**Proteome of the brainstem of 10-day-old control mice (rows 1–220 of 3305)**

The brainstem was dissected from 10-day-old mouse pups carrying one or two intact copies of Pex2, on a mixed Swiss Webster-129 background. They served as controls for littermates lacking Pex2, a peroxisomal membrane protein needed to import enzymes into peroxisomes. At this age the brainstem is actively laying down myelin.

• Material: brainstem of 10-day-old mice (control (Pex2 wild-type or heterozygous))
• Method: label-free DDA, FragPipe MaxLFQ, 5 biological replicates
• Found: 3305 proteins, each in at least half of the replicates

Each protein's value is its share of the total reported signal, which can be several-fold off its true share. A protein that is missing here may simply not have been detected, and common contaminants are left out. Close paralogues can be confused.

1. Actb [47000 ppm]
2. Tubb2a [37000 ppm]
3. Tuba1a [36000 ppm]
4. Mbp [23000 ppm]
5. Tubb4a [19000 ppm]
6. Gapdh [15000 ppm]
7. H4c1 [11000 ppm]
8. H2ac4 [11000 ppm]
9. Atp1a3 [9500 ppm]
10. Tubb5 [9000 ppm]
11. Ywhae [8800 ppm]
12. Plp1 [8700 ppm]
13. Hbb-b1 [8400 ppm]
14. Dpysl2 [8200 ppm]
15. Atp1b1 [8200 ppm]
16. Ckb [7900 ppm]
17. H3c2 [7300 ppm]
18. Eef1a1 [6600 ppm]
19. Tubb2b [6500 ppm]
20. Slc25a4 [6500 ppm]
21. Fabp7 [6300 ppm]
22. Atp5f1b [6000 ppm]
23. Hspa8 [6000 ppm]
24. Gap43 [6000 ppm]
25. Ppia [5400 ppm]
26. Hsp90ab1 [5100 ppm]
27. Atp5f1a [5100 ppm]
28. Rps27a [5000 ppm]
29. Alb [5000 ppm]
30. Mdh2 [4600 ppm]
31. Eno1 [4600 ppm]
32. Ywhaz [4600 ppm]
33. Tubb3 [4500 ppm]
34. Cfl1 [4500 ppm]
35. Ywhag [4000 ppm]
36. Rab3a [3900 ppm]
37. Aldoa [3900 ppm]
38. Hba [3900 ppm]
39. Mdh1 [3700 ppm]
40. Cnp [3600 ppm]
41. Hspa4 [3600 ppm]
42. H2bc7 [3500 ppm]
43. H2bc14 [3500 ppm]
44. Gfap [3500 ppm]
45. Basp1 [3300 ppm]
46. Dpysl3 [3200 ppm]
47. Nefl [3100 ppm]
48. Vdac1 [3100 ppm]
49. Nefm [2900 ppm]
50. Marcks [2900 ppm]
51. Pebp1 [2800 ppm]
52. Gnb2 [2600 ppm]
53. Pgam1 [2600 ppm]
54. Ldhb [2500 ppm]
55. Pkm [2300 ppm]
56. Gnao1 [2300 ppm]
57. Slc25a3 [2300 ppm]
58. Arf3 [2300 ppm]
59. Arhgdia [2200 ppm]
60. Cs [2200 ppm]
61. Epb41l2 [2200 ppm]
62. Nme1 [2100 ppm]
63. Pgk1 [2100 ppm]
64. Fabp5 [2100 ppm]
65. Prdx2 [2000 ppm]
66. Mapt [2000 ppm]
67. Got2 [2000 ppm]
68. Tuba4a [1900 ppm]
69. Pfn2 [1900 ppm]
70. Slc25a5 [1900 ppm]
71. Aldoc [1900 ppm]
72. Aco2 [1900 ppm]
73. Ywhaq [1800 ppm]
74. Atp5po [1800 ppm]
75. Atp1a2 [1800 ppm]
76. Syp [1700 ppm]
77. Cltc [1700 ppm]
78. Uchl1 [1700 ppm]
79. H1-2 [1700 ppm]
80. Ncam1 [1600 ppm]
81. Ywhah [1600 ppm]
82. Thy1 [1500 ppm]
83. Hsp90aa1 [1500 ppm]
84. Hspd1 [1500 ppm]
85. Dpysl5 [1500 ppm]
86. Vdac2 [1500 ppm]
87. Ywhab [1500 ppm]
88. Crmp1 [1500 ppm]
89. Tpi1 [1400 ppm]
90. Slc6a11 [1400 ppm]
91. Prdx1 [1400 ppm]
92. Uba1 [1400 ppm]
93. Calr [1400 ppm]
94. Stxbp1 [1400 ppm]
95. Syn1 [1400 ppm]
96. Eno2 [1400 ppm]
97. Glud1 [1400 ppm]
98. Rab1a [1400 ppm]
99. Camk2b [1400 ppm]
100. Gdi1 [1400 ppm]
101. Hbb-b2 [1400 ppm]
102. Vdac3 [1300 ppm]
103. Hnrnpa2b1 [1300 ppm]
104. Eef1a2 [1300 ppm]
105. Rack1 [1300 ppm]
106. Atp5mf [1300 ppm]
107. H1-4 [1300 ppm]
108. Got1 [1300 ppm]
109. Atp5mg [1200 ppm]
110. Cycs [1200 ppm]
111. Dnm1 [1200 ppm]
112. Cox4i1 [1200 ppm]
113. Sod1 [1200 ppm]
114. Ap2m1 [1200 ppm]
115. Gpi [1200 ppm]
116. Pfn1 [1200 ppm]
117. Acat1 [1200 ppm]
118. Hnrnpd [1200 ppm]
119. Ckmt1 [1200 ppm]
120. Hspe1 [1100 ppm]
121. Eif4a1 [1100 ppm]
122. Rpl13 [1100 ppm]
123. Uqcrc2 [1100 ppm]
124. Stx1b [1100 ppm]
125. Tf [1100 ppm]
126. Pdha1 [1100 ppm]
127. Txn [1100 ppm]
128. Tkt [1100 ppm]
129. Fscn1 [1100 ppm]
130. Canx [1100 ppm]
131. Acot7 [1100 ppm]
132. Hnrnpa3 [1100 ppm]
133. Stmn1 [1100 ppm]
134. Hadh [1100 ppm]
135. Atp6v1a [1100 ppm]
136. Vcp [1000 ppm]
137. Rtn3 [1000 ppm]
138. Sirt2 [1000 ppm]
139. Hnrnpk [1000 ppm]
140. Oxct1 [1000 ppm]
141. Ldha [1000 ppm]
142. Map1b [1000 ppm]
143. Hmgb1 [990 ppm]
144. Rps18 [990 ppm]
145. Rtn1 [980 ppm]
146. Hsp90b1 [980 ppm]
147. Nme2 [970 ppm]
148. Nefh [960 ppm]
149. Hspa5 [960 ppm]
150. Ina [960 ppm]
151. Eef2 [960 ppm]
152. Nsf [960 ppm]
153. Abat [950 ppm]
154. Sncb [950 ppm]
155. Septin11 [940 ppm]
156. Rps16 [940 ppm]
157. Atp6v1e1 [940 ppm]
158. Slc1a3 [900 ppm]
159. Pdia3 [890 ppm]
160. Atp6v0c [880 ppm]
161. Rpl23a [880 ppm]
162. Ppp2r1a [870 ppm]
163. Atp5pb [870 ppm]
164. Dbi [870 ppm]
165. Mtco2 [850 ppm]
166. Rac1 [850 ppm]
167. Gsn [850 ppm]
168. Nbea [840 ppm]
169. Rpl11 [840 ppm]
170. Atp6v1b2 [840 ppm]
171. Atp5f1c [830 ppm]
172. Rps25 [830 ppm]
173. Atp1b2 [820 ppm]
174. Ndrg2 [820 ppm]
175. Rps3 [820 ppm]
176. Vim [820 ppm]
177. Hnrnpa1 [800 ppm]
178. Rab2a [800 ppm]
179. Pdhb [790 ppm]
180. Marcksl1 [790 ppm]
181. Pygb [790 ppm]
182. Slc1a2 [790 ppm]
183. Taldo1 [780 ppm]
184. Mag [780 ppm]
185. Cox6c [780 ppm]
186. Ppib [780 ppm]
187. Prdx5 [770 ppm]
188. Sptbn1 [770 ppm]
189. Calm1 [770 ppm]
190. Cntn1 [760 ppm]
191. Rps8 [760 ppm]
192. Hnrnph1 [750 ppm]
193. Bdh1 [750 ppm]
194. Fkbp1a [750 ppm]
195. Lsamp [750 ppm]
196. Rpl27a [750 ppm]
197. Bcas1 [750 ppm]
198. Map1lc3a [740 ppm]
199. Rps14 [740 ppm]
200. Hk1 [740 ppm]
201. Map2 [740 ppm]
202. Sptan1 [730 ppm]
203. Snca [730 ppm]
204. Idh3a [730 ppm]
205. Atp5pd [720 ppm]
206. Atp1a1 [710 ppm]
207. Ran [700 ppm]
208. H2az1 [690 ppm]
209. Rab5c [680 ppm]
210. Septin7 [680 ppm]
211. Rab4b [680 ppm]
212. Rpl7 [680 ppm]
213. Uqcrc1 [670 ppm]
214. Rpl23 [670 ppm]
215. Syngr3 [670 ppm]
216. Hdlbp [670 ppm]
217. Dpysl4 [670 ppm]
218. Cct3 [660 ppm]
219. Eef1g [660 ppm]
220. Rpl4 [660 ppm]

Besides cytoskeletal, glycolytic and mitochondrial proteins, the myelin components myelin basic protein, proteolipid protein and CNP rank high, as expected for this heavily myelinating region. Hemoglobin chains and albumin come from blood retained in the tissue.